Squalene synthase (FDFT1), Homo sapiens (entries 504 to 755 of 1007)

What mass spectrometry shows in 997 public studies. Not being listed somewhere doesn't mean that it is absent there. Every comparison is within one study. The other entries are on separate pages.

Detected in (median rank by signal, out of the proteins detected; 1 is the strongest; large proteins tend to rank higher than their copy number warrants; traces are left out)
* MDA-MB-415 cells | rank 2700 of 4000 (1 study)
* Hep3B2.1-7 cells | rank 3400 of 6600 (1 study)
* JeKo-1 cells | rank 3200 of 5500 (1 study)
* colon mucosa | rank 2900 of 4600 (2 studies, 2800 to 2900)
* rectal cancer | rank 2700 of 4000 (1 study)
* aortic endothelial cells | rank 3400 of 6100 (2 studies, 1900 to 4800)
* dental pulp stem cells | rank 2800 of 4400 (1 study)
* BJ-5ta cells | rank 3500 of 6400 (1 study)
* HCCLM3 cells | rank 3300 of 5800 (1 study)
* breast tumor | rank 3600 of 6700 (1 study)
* renal proximal tubular epithelial cells | rank 3800 of 7500 (1 study)
* urinary bladder | rank 3000 of 4600 (1 study)
* MUTZ-3 cells | rank 2800 of 4200 (1 study)
* sperm | rank 3700 of 6800 (2 studies, 2700 to 4600)
* DKFZ-BT66 cells | rank 3400 of 5700 (1 study)
* H4 cells | rank 3200 of 5100 (1 study)
* hippocampus | rank 3300 of 5300 (1 study)
* pericytes (Homo sapiens with Human immunodeficiency virus 1 with Severe acute respiratory syndrome coronavirus 2) | rank 3600 of 6500 (1 study)
* jejunal mucosa | rank 3600 of 6400 (1 study)
* Burkitt lymphoma tumor | rank 3100 of 4900 (1 study)
* SNU-423 cells | rank 3700 of 6600 (1 study)
* colorectal tumor | rank 3500 of 6100 (3 studies, 2100 to 4100)
* liver endothelial cells | rank 4200 of 8400 (1 study)
* vertebra | rank 3400 of 5700 (1 study)
* colon | rank 3000 of 4400 (3 studies, 1900 to 4000)
* KM12L4a cells | rank 3500 of 5600 (1 study)
* iPSC-derived microglia | rank 3800 of 6700 (2 studies, 3200 to 4400)
* pericytes (Homo sapiens with Severe acute respiratory syndrome coronavirus 2) | rank 3700 of 6500 (1 study)
* iPSC-derived retinal pigment epithelium | rank 4000 of 7600 (1 study)
* brain endothelial cells | rank 4300 of 8500 (1 study)
* HUVEC | rank 3800 of 6500 (5 studies, 1200 to 4100)
* pericytes | rank 3800 of 6500 (1 study)
* blood outgrowth endothelial cells | rank 4300 of 8300 (1 study)
* pancreas | rank 3700 of 6300 (2 studies, 3300 to 4200)
* tumor | rank 3700 of 6200 (1 study)
* microglia | rank 4000 of 7200 (1 study)
* kidney endothelial cells | rank 4400 of 8500 (1 study)
* DKFZ-BT40 cells | rank 3600 of 5600 (1 study)
* pancreatic tumor | rank 4300 of 8200 (2 studies, 3300 to 5400)
* cerebral cortex | rank 3600 of 5500 (1 study)
* kidney | rank 3900 of 6400 (1 study)
* MD55A3 cells | rank 4300 of 7700 (1 study)
* KM12C cells | rank 4100 of 6800 (1 study)
* breast | rank 3800 of 5900 (1 study)
* cardiac endothelial cells | rank 4600 of 8400 (1 study)
* A375 cells | rank 3900 of 6100 (5 studies, 2100 to 5400)
* PANC-1 cells | rank 4400 of 7800 (3 studies, 1900 to 5400)
* HFFF2 cells | rank 4200 of 6700 (1 study)
* exocrine pancreas | rank 3900 of 5800 (2 studies, 3300 to 4500)
* choroid plexus organoids | rank 4100 of 6300 (1 study)
* A375R cells | rank 3900 of 5600 (1 study)
* mesenchymal stem cells | rank 4100 of 6300 (3 studies, 1900 to 4700)
* PSN1 cells | rank 5000 of 8900 (1 study)
* white matter | rank 4400 of 6900 (1 study)
* lung endothelial cells | rank 5100 of 8500 (1 study)
* head and neck squamous cell carcinoma tumor | rank 5300 of 9200 (1 study)
* NCI-H929 cells | rank 5200 of 8500 (1 study)
* prefrontal cortex | rank 5300 of 8500 (1 study)
* OVCAR-8 cells | rank 4600 of 6600 (1 study)
* endothelial colony forming cells | rank 5200 of 8300 (1 study)

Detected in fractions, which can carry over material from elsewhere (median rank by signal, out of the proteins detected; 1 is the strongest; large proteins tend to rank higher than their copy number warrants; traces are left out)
* N/TERT keratinocytes, cell surface | rank 88 of 2800 (1 study)
* NB-EBC1 cells, plasma membrane | rank 140 of 5000 (1 study)
* fetal cortex cerebroids, insoluble extracellular matrix fraction | rank 120 of 2500 (1 study)
* SK-N-AS cells, plasma membrane | rank 200 of 4400 (1 study)
* IMR-5 cells, plasma membrane | rank 220 of 4500 (1 study)
* induced pluripotent stem cells, mitochondria-enriched membranes | rank 200 of 3300 (1 study)
* retinal pigment epithelium, mitochondria-enriched fraction | rank 280 of 4100 (1 study)
* iPSC-derived cortical neurons, insoluble fraction | rank 260 of 3200 (1 study)
* RT4 cells, amyloid fraction | rank 170 of 1300 (1 study)
* HEK293T cells, REEP5-positive ER membrane vesicles | rank 290 of 3700 (1 study)
* HT-1197 cells, amyloid fraction | rank 200 of 1500 (1 study)
* Kelly cells, plasma membrane | rank 300 of 3400 (1 study)
* P493-6 cells, membranes | rank 270 of 2700 (1 study)
* HAP1 cells, mitochondria | rank 280 of 2700 (1 study)
* rhabdomyosarcoma cells, membranes | rank 380 of 4500 (1 study)
* virions (Zaire ebolavirus with Homo sapiens) | rank 340 of 3300 (1 study)
* BEAS-2B cells, cytoplasm | rank 360 of 3800 (1 study)
* Ewing sarcoma xenograft tumors, plasma membrane (Homo sapiens with Mus musculus) | rank 260 of 1800 (1 study)
* kidney organoids, cellular fraction | rank 410 of 4100 (1 study)
* HEK293T cells, lysosomes | rank 340 of 2600 (1 study)
* K562 cells, mitochondria insoluble fraction | rank 360 of 2700 (1 study)
* PNT2 cells, membranes | rank 380 of 3000 (1 study)
* HEK293F cells, microsomes | rank 420 of 3500 (1 study)
* HCT116 cells, mitochondria | rank 380 of 2700 (1 study)
* HEK293 cells, mitochondria | rank 430 of 3400 (5 studies, 320 to 790)
* THP-1 macrophages, lipid droplets | rank 300 of 1600 (1 study)
* BEAS-2B cells, nucleus | rank 520 of 3600 (1 study)
* HEK293T cells, SEC61b-positive ER membrane vesicles | rank 360 of 1700 (1 study)
* lung adenocarcinoma cell lines, membranes | rank 410 of 2200 (1 study)
* neuroblastoma xenograft, plasma membrane | rank 590 of 4400 (1 study)
* MIA PaCa-2 cells, membranes | rank 460 of 2300 (1 study)
* ARPE-19 cells, late endosomes | rank 480 of 2400 (1 study)
* HEK293 cells, soluble fraction | rank 660 of 4300 (1 study)
* HCT116 cells, membranes | rank 630 of 3800 (1 study)
* glioblastoma cells, mitochondria-associated membranes | rank 900 of 7500 (1 study)
* Jurkat cells, extracellular vesicles | rank 710 of 4600 (1 study)
* K562 cells, mitochondria | rank 600 of 3100 (1 study)
* SK-N-BE(2)-C cells, plasma membrane | rank 760 of 4900 (1 study)
* IMR-90 cells, insoluble fraction | rank 940 of 7300 (1 study)
* pancreatic cancer cell lines, nucleus | rank 580 of 2800 (1 study)
* ARH-77 cells, cell surface | rank 590 of 2500 (1 study)
* Huh7 cells, cytoplasm | rank 900 of 5700 (1 study)
* HCT116 cells, nucleus | rank 670 of 3100 (2 studies, 570 to 780)
* fetal cortex cerebroids, cellular CHAPS-soluble fraction | rank 630 of 2700 (1 study)
* liver, microsomes | rank 770 of 3800 (1 study)
* trophectoderm stem cells, nanovesicles | rank 570 of 2100 (1 study)
* KBM-7 cells, chromatin | rank 740 of 3200 (1 study)
* HEK293F cells, cytoplasm | rank 990 of 5700 (1 study)
* K562 cells, mitochondria soluble fraction | rank 650 of 2200 (1 study)
* iPSC-derived cardiac fibroblast matrix, decellularized extracellular matrix | rank 1100 of 5700 (1 study)
* H1299 cells, nuclear inclusions | rank 870 of 3300 (1 study)
* fetal cortex cerebroids, soluble ECM fraction | rank 810 of 2800 (1 study)
* K562 cells, lysosomes | rank 940 of 3700 (1 study)
* kidney organoids, extracellular matrix | rank 920 of 3500 (1 study)
* pancreatic cancer cell lines, cell surface | rank 950 of 3600 (1 study)
* NBL-S cells, plasma membrane | rank 1200 of 4800 (1 study)
* IMR-90 cells, soluble fraction | rank 1400 of 7100 (1 study)
* U2OS cells, mitochondrial membranes | rank 1100 of 3600 (1 study)
* SH-SY5Y cells, plasma membrane | rank 1200 of 4600 (1 study)
* metastatic melanoma tissue, extracellular vesicles | rank 1500 of 6000 (1 study)
* fibroblasts, organelles | rank 1600 of 6700 (1 study)
* HEK293T cells, microsomes | rank 1600 of 6400 (1 study)
* K562 cells, NP-40-soluble fraction | rank 1500 of 5400 (1 study)
* fibroblasts, organelles (Homo sapiens with Murine respirovirus) | rank 1900 of 6700 (1 study)
* A549 cells, early endosomes (Homo sapiens with Influenza A virus) | rank 2100 of 7400 (1 study)

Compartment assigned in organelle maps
* endoplasmic reticulum | U2OS cells, Flp-In 293 cells, MRC-5 cells, fibroblasts, liver, HEK293 cells, THP-1 cells, iNeurons, CFBE41o- cells, A549 cells

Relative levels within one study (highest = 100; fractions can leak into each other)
* HCC1569 cells 100, HCC1187 cells 98, BT-549 cells 97, HCC1937 cells 45, down to SK-BR-3 cells 30
* HCC38 cells 100, T47D cells 87, HCC1419 cells 77, HCC1143 cells 48, down to MDA-MB-157 cells 38
* BT-549 cells 100, SUM185PE cells 71, HCC2157 cells 65, MDA-MB-468 cells 57, down to HCC1599 cells 36
* hepatocytes 100, liver sinusoidal endothelial cells 45, hepatic stellate cells 18, Kupffer cells 4
* induced pluripotent stem cells 100, embryoid bodies 46, foreskin fibroblasts 21
* induced pluripotent stem cells 100, RKO cells 10, HT-29 cells 9
* embryonic stem cells 100, embryoid bodies 50, foreskin fibroblasts 39
* embryonic stem cells 100, embryoid bodies 44, foreskin fibroblasts 35
* MOLM-13 cells 100, HL-60 cells 87, PL-21 cells 80, ME-1 cells 79, down to SD-1 cells 19
* SH-4 cells 100, SK-MEL-3 cells 92, SK-MEL-1 cells 88, RPMI-7951 cells 25, down to A375 cells 5
* DND-41 cells 100, MOLT-13 cells 95, P12-ICHIKAWA cells 82, MOLT-4 cells 80, down to COG-LL-402h cells 16
* COR-L24 cells 100, SU.86.86 cells 99, KYSE-270 cells 33, TT cells 1
* embryonic stem cells 100, foreskin fibroblasts 57, 2102Ep cells 30
* PNT2 cells membranes 100, SK-BR-3 cells membranes 12
* NUGC cells 100, MKN cells 69, HFE cells 48
* induced pluripotent stem cells 100, iPSC-derived endothelial cells 16, HUVEC 6
* fractions of trophectoderm stem cells: nanovesicles 100, whole 37, extracellular vesicles 29
* Jurkat cells 100, SK-N-AS cells 37, CAL-33 cells 15, HEK293T cells 14
* skull 100, vertebra 75, pelvis 47
* Huh7 cells 100, HepG2 cells 56, HLE cells 38, HuH-6 cells 32, down to SNU-182 cells 13
* Jurkat cells 100, A431 cells 57, SK-MEL-2 cells 30, SK-MEL-147 cells 29, down to NCI-H1975 cells 12
* HPAC cells 100, Panc 10.05 cells 42, SW1990 cells 32, AsPC-1 cells 21, down to MIA PaCa-2 cells 9
* Jurkat cells 100, GAMG cells 69, HepG2 cells 32, A549 cells 24, down to RKO cells 2
* Huh7 cells 100, HepG2 cells 56, HLE cells 38, Huh-6 cells 32, down to PH5CH-LTm cells 12
* astrocytes 100, GIN28 cells 47, GIN8 cells 46, GIN31 cells 41
* JHOC-5 cells 100, CaOV3 cells 75, A2780 cells 37, NIH:OVCAR-3 cells 30, down to ES-2 cells 8
* NOMO-1 cells 100, K562 cells 43, MOLM-16 cells 24
* MCF10A cells 100, BT-549 cells 50, MDA-MB-231 cells 6
* fractions of HEK293T cells: REEP5-positive ER membrane vesicles 100, microsomes 15, whole 8
* fractions of HEK293T cells: SEC61b-positive ER membrane vesicles 100, microsomes 14, whole 7
* fractions of MDA-MB-231 cells: blebbisomes 100, motile vesicles 90, large extracellular vesicles 77, small extracellular vesicles 7

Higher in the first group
* 22Rv1 prostate cancer cells vs benign RWPE-1 cells, both in MEM, in human 22Rv1 prostate cancer cells vs human RWPE-1 benign prostate epithelial cells: 9.4-fold (n=3)
* dBET6-resistant vs parental, in human A1847 ovarian cancer cells: 1.6-fold (n=4)
* thalidomide-degrader-resistant vs parental, in human A1847 ovarian cancer cells: 2.4-fold (n=4)
* A922500 (DGAT1 inhibitor, 72 h) vs untreated, in human A375 melanoma cells: 3.8-fold (n=3)
* JNK-IN-8 (5 µM, 24 h) vs untreated, in human A375 melanoma cells: 3-fold (n=3)
* gemcitabine plus JNK-IN-8 vs gemcitabine alone, in human A375 melanoma cells: 2.8-fold (n=3)
* NS1 G184R vs NS1 G184 virus (F103/M106 background), in human A549 cells: 1.6-fold (n=6)
* NS1 G184R vs NS1 G184 virus (dsRNA-binding mutant, F103/M106 background), in human A549 cells: 1.7-fold (n=6)
* 3D culture vs 2D adherent culture, control shGFP cells, in human A673 Ewing sarcoma cells: 1.3-fold (n=3)
* adrenocortical tumour vs normal adrenal tissue, in adrenal gland tissue from children: 6.1-fold (n=32)
* osteogenic induction for 14 days vs growth medium (day 0), mock control cells, in human ASC/TERT1 adipose-derived mesenchymal stem cells carrying an empty vector: 1.6-fold (n=3)
* EBV infection (2 days) vs uninfected, in primary B cells isolated from human peripheral blood and cultured: 5.9-fold (n=3)
* EBV infection (4 days) vs uninfected, in primary B cells isolated from human peripheral blood and cultured: 4.3-fold (n=3)
* EBV infection (7 days) vs uninfected, in primary B cells isolated from human peripheral blood and cultured: 3.8-fold (n=3)
* EBV infection (14 days) vs uninfected, in primary B cells isolated from human peripheral blood and cultured: 2.6-fold (n=3)
* EBV infection (28 days) vs uninfected, in primary B cells isolated from human peripheral blood and cultured: 2.6-fold (n=3)
* 3D culture vs 2D culture, in human C3A hepatocellular carcinoma cells: 2.6-fold (n=3)
* 0.3 µM Compound X (18 h) vs DMSO vehicle, in primary human intrahepatic cholangiocytes grown in culture: 2.3-fold (n=3)
* 1 µM Compound X (18 h) vs DMSO vehicle, in primary human intrahepatic cholangiocytes grown in culture: 3.6-fold (n=3)
* 3 µM Compound X (18 h) vs DMSO vehicle, in primary human intrahepatic cholangiocytes grown in culture: 3.8-fold (n=3)
* 1% O2 vs 20% O2 for 7 days, in primary human coronary artery endothelial cells cultured for 7 days: 7.9-fold (n=5)
* Torin plus ATR inhibitor vs Torin alone, in cultured human cells (FamC set): 2.1-fold (n=4)
* Torin plus ATR inhibitor vs Torin alone, in cultured human cells (FamB set): 2.3-fold (n=4)
* STM METTL3 inhibitor vs DMSO, in cultured human cells: 2-fold (n=4)
* rosiglitazone vs solvent control, in adipocytes differentiated in culture from stromal vascular fraction cells of human subcutaneous adipose tissue: 2.7-fold (n=7)
* neoplastic parenchyma vs histologically healthy acinar parenchyma, in microdissected parenchymal regions of pancreas from pancreatic ductal adenocarcinoma patients: 5.6-fold (n=9)
* chloroquine vs untreated, in human Hap1 cells: 1.9-fold (n=2)
* Melissa officinalis extract (375 µg/ml, 48 h) vs vehicle control, in human HCT116 colorectal carcinoma cells: 1.5-fold (n=3)
* BRG1 knockout after 8 months vs early time point, in human HCT116 colorectal cancer cells: 1.9-fold (n=2)
* auxin-induced UPF1 depletion (18 h) vs DMSO, in human HCT116 cells with auxin-inducible degron-tagged UPF1: 1.7-fold (n=5)
* auxin-induced UPF1 depletion (24 h) vs DMSO, in human HCT116 cells with auxin-inducible degron-tagged UPF1: 1.7-fold (n=4)
* indisulam (24 h) vs DMSO, in human HCT116 cells: 1.8-fold (n=6)
* CSC-enriched spheroids in serum-free 3D culture vs adherent parental cells in serum-containing medium, in human HCT116 colorectal cancer cells: 4.2-fold (n=3)
* E326K GCase overexpression vs empty vector, in human Flp-In T-REx HEK293 cells inducibly expressing V5-FLAG-tagged GCase or empty vector: 1.4-fold (n=2)
* L444P GCase overexpression vs empty vector, in human Flp-In T-REx HEK293 cells inducibly expressing V5-FLAG-tagged GCase or empty vector: 1.7-fold (n=2)
* MFN2-FLAG re-expression vs MFN2 knockout, in human HEK293 cells: 1.6-fold (n=5)
* chronic heat stress 39 °C for 1 day vs 37 °C, wild type, in human HEK293T cells: 2.3-fold (n=3)
* chronic heat stress 39 °C for 4 days vs 37 °C, wild type, in human HEK293T cells: 1.7-fold (n=3)
* MG132 vs DMSO in cysteine-free medium, in human HEK293T cells: quantified only in MG132 cys-free (n=4)
* HCMV infection (72 h) vs mock, in wild-type cells, in human HFF-1 foreskin fibroblasts: 1.9-fold (n=4)
* RSL3 vs vehicle (DMSO), in human HT-1080 fibrosarcoma cells: 2.3-fold (n=3)
* poliovirus (3 h) vs mock, in polysomes isolated from human Huh7 cells: 1.8-fold (n=3)
* poliovirus (4 h) vs mock, in polysomes isolated from human Huh7 cells: 1.9-fold (n=3)
* serum starvation (0.01% FBS, 1 day) vs complete medium, in proliferative early-passage human IMR90 lung fibroblasts: 6.1-fold (n=3)
* ATG12 knockout vs wild type, in human H9 embryonic stem cell-derived induced neurons at day 20 of differentiation: 1.4-fold (n=4)
* iPSC 201B7 vs parental dermal fibroblasts, in human induced pluripotent stem cells 201B7 vs human dermal fibroblasts HDF1388 in culture: 13-fold (n=3)
* lesional vs non-lesional skin of psoriasis patients, in laser-microdissected inner epidermis (excluding stratum corneum) of human skin biopsies: 2.4-fold (n=8)
* lesional psoriasis skin vs healthy control skin, in laser-microdissected inner epidermis (excluding stratum corneum) of human skin biopsies: 1.5-fold (n=8)
* day 5 vs day 3 of doxycycline-induced NGN3 differentiation, in human NGN3-inducible iPSC-derived neurons (NGN3m line) differentiated in culture: 1.5-fold (n=3)
* day 9 of differentiation vs day 0 iPSCs, in human Ff-I01 iPSCs differentiated into hepatocyte-like cells in 2D culture: 1.9-fold (n=3)
* day 11 of differentiation vs day 0 iPSCs, in human Ff-I01 iPSCs differentiated into hepatocyte-like cells in 2D culture: 1.5-fold (n=3)
* day 13 of differentiation vs day 0 iPSCs, in human Ff-I01 iPSCs differentiated into hepatocyte-like cells in 2D culture: 3.1-fold (n=3)
* day 17 of differentiation vs day 0 iPSCs, in human Ff-I01 iPSCs differentiated into hepatocyte-like cells in 2D culture: 1.6-fold (n=2)
* ATP6V1E1 knockdown vs non-targeting control, in lysosomes isolated by Lyso-IP from human K562 CRISPRi cells (total lysosomal extract): 4.4-fold (n=3)
* 50 µM forskolin (24 h) vs ethanol solvent control, in human KGN granulosa tumor cells: 1.9-fold (n=3)
* differentiation day 3 (72 h) vs proliferating myoblasts (day -1), in immortalized human KM155C25 skeletal muscle satellite cells: 1.5-fold (n=3)
* differentiation day 4 (96 h) vs proliferating myoblasts (day -1), in immortalized human KM155C25 skeletal muscle satellite cells: 1.8-fold (n=3)
* RUNX1 depletion vs control, in RNA-crosslinked protein interphase (OOPS) from human KU812 cells: 2.2-fold (n=3)
* hepatocellular carcinoma vs intrahepatic cholangiocarcinoma on normal liver, in fresh-frozen tumour tissue from patients with liver or bile duct cancers: 11-fold (n=6)
* free fatty acids vs normal medium, in 3D primary human hepatocyte liver spheroids: 1.3-fold (n=6)
* 10 nM R1881 vs ethanol vehicle, in human LNCaP cells grown in charcoal-stripped serum medium: 2.6-fold (n=3)
* CL1-5 cell line vs CL1-0 cell line, in membrane proteins from human lung adenocarcinoma cell lines: 5.2-fold (n=3)
* A-83-01 vs no inhibitor, both with TGFb, in human LX2 hepatic stellate cells: 1.7-fold (n=3)
* stimulation (anti-CD3/CD28, IL-12, IL-18, 18 h) vs IL-2 only, in IL-2 expanded human MAIT cells isolated from blood and cultured: 1.5-fold (n=4)
* FGF2 (24 h) vs control, in human MCF-7 breast cancer cells: 1.5-fold (n=3)
* palbociclib (7 days) vs DMSO, in serum-containing medium, in human MDA-MB-231 breast cancer cells: 1.8-fold (n=2)
* radioresistant vs parental (radiosensitive), in human MDA-MB-231 triple-negative breast cancer cells: 2-fold (n=3)
* CPYPP (10 µM, 24 h) vs untreated, in human MDA-MB-435 cells: 1.8-fold (n=2)
* doxycycline-induced EWSR1-FLI1 knockdown vs untreated, in human MHH-ES-1 Ewing sarcoma cells with doxycycline-inducible EWSR1-FLI1 shRNA: 1.5-fold (n=3)
* JPH203 plus MK-2206 vs JPH203 alone, in human MIA PaCa-2 pancreatic cancer cells: 1.3-fold (n=3)
* hydroxychloroquine vs water control, in human MIA PaCa-2 pancreatic cancer cells: 2-fold (n=3)
* differentiation time point 10 vs time point 1, in human iPSC-derived patterned motor neurons: 2.5-fold (n=2)
* Flex glyphosate formulation (24 h) vs water, in human MUTZ-3-derived dendritic-like cells: 6-fold (n=3)
* POEA (24 h) vs water, in human MUTZ-3-derived dendritic-like cells: 7.4-fold (n=3)
* IGF1 supplementation vs none, day 3 of differentiation, in primary human myotubes differentiated in culture from skeletal muscle myoblasts in serum-free medium: 3.2-fold (n=4)
* IGF1 supplementation vs none, day 5 of differentiation, in primary human myotubes differentiated in culture from skeletal muscle myoblasts in serum-free medium: 2.2-fold (n=4)
* day 10 vs day 1 of differentiation, without IGF1, in primary human myotubes differentiated in culture from skeletal muscle myoblasts in serum-free medium: 13-fold (n=4)
* day 10 vs day 1 of differentiation, with IGF1, in primary human myotubes differentiated in culture from skeletal muscle myoblasts in serum-free medium: 6.3-fold (n=4)
* radioresistant OE33R vs parental radiosensitive OE33P, in human OE33 oesophageal adenocarcinoma cells: 1.7-fold (n=4)
* JWJ-01-306 (3 days) vs DMSO, in human pancreatic ductal adenocarcinoma cells: 1.7-fold (n=3)
* sotorasib plus JWJ-01-306 vs sotorasib alone (3 days), in human pancreatic ductal adenocarcinoma cells: 1.9-fold (n=3)
* JWJ-01-306 (5 days) vs DMSO, in human pancreatic ductal adenocarcinoma cells: 3.4-fold (n=3)
* sotorasib plus JWJ-01-306 vs sotorasib alone (5 days), in human pancreatic ductal adenocarcinoma cells: 1.8-fold (n=3)
* day 59 duct-like organoids vs day 13 pancreatic progenitors, in pancreatic cells differentiated in vitro from human embryonic stem cell line HUES8: 2.2-fold (n=3)
* 500 nM brequinar (24 h) vs DMSO, in human PaTu-8988T pancreatic cancer cells: 1.6-fold (n=3)
* 5 uM brequinar (24 h) vs DMSO, in human PaTu-8988T pancreatic cancer cells: 1.7-fold (n=3)
* late-stage vs early-stage model, in bioprinted 3D vascularized placenta barrier tissue models made from primary human trophoblasts and stroma cells: 2.5-fold (n=3)
* doxycycline-induced EWSR1-FLI1 knockdown vs untreated, in human RD-ES Ewing sarcoma cells with doxycycline-inducible EWSR1-FLI1 shRNA: 3.1-fold (n=3)
* miR-143 mimic vs scrambled control miRNA, in primary human retinal endothelial cells: 2-fold (n=4)
* 48 h after enzymatic dissociation vs undissociated monolayer, in human induced pluripotent stem cell-derived retinal pigment epithelium monolayers: 3-fold (n=3)
* palbociclib alone (enlarged) vs palbociclib plus Torin1 for 6 days, in human RPE1 cells arrested in G1 with palbociclib: 1.5-fold (n=3)
* retinoic acid in 3% FBS for 6 days vs undifferentiated, in human SH-SY5Y neuroblastoma cells: 1.6-fold (n=3)
* retinoic acid then retinoic acid plus TPA in 3% FBS for 6 days vs undifferentiated, in human SH-SY5Y neuroblastoma cells: 1.7-fold (n=3)
* VZV infection (30 h) vs uninfected, in human SK-N-BE2 neuroblastoma cells: 1.6-fold (n=4)
* hypoxia vs normoxia, both at pH 6.4, in human SW1222 colorectal cancer cells: 1.8-fold (n=3)